Title: Hnrnpdl, Heterogeneous nuclear ribonucleoprotein D-like, Rattus norvegicus

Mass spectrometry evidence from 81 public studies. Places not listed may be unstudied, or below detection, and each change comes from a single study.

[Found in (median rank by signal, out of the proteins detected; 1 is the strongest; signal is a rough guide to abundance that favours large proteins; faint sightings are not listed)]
- NR8383 cells  no. 220 of 6000 (1 study)
- atrial cardiomyocytes  no. 230 of 4400 (1 study)
- spleen  no. 210 of 2600 (1 study)
- testis  no. 260 of 3000 (4 studies, 170 to 890)
- R28 cells  no. 380 of 4200 (1 study)
- lung  no. 420 of 5100 (3 studies, 310 to 1700)
- oligodendrocyte precursor cells  no. 350 of 3400 (1 study)
- bone marrow mesenchymal stromal cells  no. 520 of 7300 (1 study)
- nucleus accumbens  no. 540 of 5900 (2 studies, 220 to 850)
- retina  no. 180 of 520 (2 studies, 110 to 250)
- INS-1 cells  no. 620 of 5000 (1 study)
- cardiomyocytes  no. 570 of 4000 (3 studies, 360 to 920)
- heart primordium  no. 760 of 7200 (1 study)
- medial prefrontal cortex  no. 600 of 4500 (1 study)
- submandibular gland  no. 640 of 4700 (1 study)
- trigeminal ganglion  no. 740 of 4800 (1 study)
- INS-1 832/13 cells  no. 630 of 3200 (1 study)
- astrocytes  no. 680 of 3700 (1 study)
- neurointermediate lobe of pituitary  no. 980 of 7400 (2 studies, 910 to 1000)
- PC12 cells  no. 740 of 3700 (2 studies, 730 to 760)
- brain  no. 710 of 3200 (7 studies, 290 to 1700)
- primitive heart tube  no. 1100 of 7100 (1 study)
- ovary  no. 640 of 2400 (1 study)
- medial amygdala  no. 900 of 4500 (1 study)
- RCS cells  no. 780 of 3400 (1 study)
- INS-1E cells  no. 1400 of 10000 (1 study)
- hippocampus  no. 990 of 4600 (8 studies, middle half 790 to 1200)
- frontal cortex  no. 1100 of 5800 (2 studies, 780 to 1400)
- cortical neurons  no. 850 of 3300 (2 studies, 700 to 990)
- lateral septum  no. 930 of 3800 (1 study)
- thymus  no. 1000 of 3800 (1 study)
- visual cortex  no. 720 of 1900 (1 study)
- heart  no. 1100 of 4300 (8 studies, middle half 810 to 1300)
- muscle  no. 670 of 1400 (1 study)
- liver  no. 930 of 2600 (7 studies, 640 to 2600)
- spinal cord  no. 1400 of 5500 (4 studies, 810 to 2800)
- cultured neuronal cells  no. 1500 of 6300 (1 study)
- skeletal muscle  no. 1000 of 2600 (2 studies, 490 to 1500)
- kidney  no. 1400 of 4000 (6 studies, 620 to 2900)
- glomerulus  no. 1700 of 6200 (1 study)
- cerebral cortex  no. 1500 of 3900 (1 study)
- heart ventricle  no. 1100 of 2100 (1 study)
- spinal dorsal horn  no. 1100 of 1700 (1 study)
- neocortex  no. 1500 of 3300 (1 study)
- left atrium  no. 2000 of 5600 (1 study)
- cerebellum molecular layer  no. 2000 of 5100 (1 study)
- right atrium  no. 2100 of 5700 (1 study)
- heart left ventricle  no. 1500 of 2800 (1 study)
- right ventricle  no. 2300 of 5300 (1 study)
- kidney tubules  no. 2500 of 5900 (1 study)
- left ventricle  no. 2500 of 5400 (1 study)
- cerebellar white matter  no. 2700 of 4900 (1 study)
- spermatids  no. 2800 of 4200 (1 study)
- spermatocytes  no. 2900 of 4300 (1 study)
- Sertoli cells  no. 2900 of 4400 (1 study)

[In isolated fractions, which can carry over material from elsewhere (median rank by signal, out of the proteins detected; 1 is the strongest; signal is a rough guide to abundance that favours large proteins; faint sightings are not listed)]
- forebrain, nucleus  no. 20 of 850 (1 study)
- spermatids, manchette  no. 180 of 1700 (1 study)
- INS-1E cells, nucleus  no. 640 of 9300 (1 study)
- cultured neurons, membranes  no. 640 of 2300 (1 study)
- INS-1E cells, membranes  no. 1700 of 9300 (1 study)
- liver, microsomes  no. 1400 of 5400 (1 study)
- frontal cortex, synaptosomes  no. 1800 of 6700 (1 study)

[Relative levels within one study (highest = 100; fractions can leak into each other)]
- testis 100, spleen 88, brain 68, lung 46, down to liver 26
- testis 100, skeletal muscle 46, lung 42, kidney 28
- angiotumoroids 100, microvascular fragment spheroids 79, tumor cell spheroids 48
- fractions of INS-1E cells: nucleus 100, whole 27, membranes 18, cytoplasm 4

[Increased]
- angiotumoroid (tumor cells plus microvascular fragments) vs tumor cell spheroid — angiotumoroids of primary rat breast tumor cells co-cultured with adipose-derived microvascular fragments in low-attachment culture vs spheroids of primary rat breast tumor cells grown in low-attachment culture — 2.1× (n=4)
- pork protein diet vs casein diet — liver of male Sprague-Dawley rats — 1.5× (n=10)

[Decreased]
- 7-day myotubes vs undifferentiated myoblasts — membrane-enriched fraction of rat L6 myoblast cell line differentiated into myotubes — 1.4× (n=3)

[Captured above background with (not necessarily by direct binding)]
- UV crosslinked vs non-crosslinked, phenylephrine-treated cells — RNA-interactome-capture pull-downs from cultured neonatal rat cardiomyocytes — 7.1× (n=2)

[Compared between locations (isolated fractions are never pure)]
- cytoplasm vs total lysate — Rattus norvegicus INS-1E cells — 8.5× lower (n=3)
- membrane fraction vs total lysate — Rattus norvegicus INS-1E cells — 1.6× lower (n=3)
- nucleus vs total lysate — Rattus norvegicus INS-1E cells — 3.6× higher (n=3)
- left atrium vs left ventricle — heart tissue of rats — 1.5× higher (n=3)
- liver vs brain — Rattus norvegicus — 2.6× lower (n=8, technical repeats)
- leg muscle vs kidney — Rattus norvegicus — 1.7× higher (n=4)
- testis vs liver, both fresh frozen — Rattus norvegicus — 3.4× higher (n=4)
- testis vs kidney — Rattus norvegicus — 3.6× higher (n=4)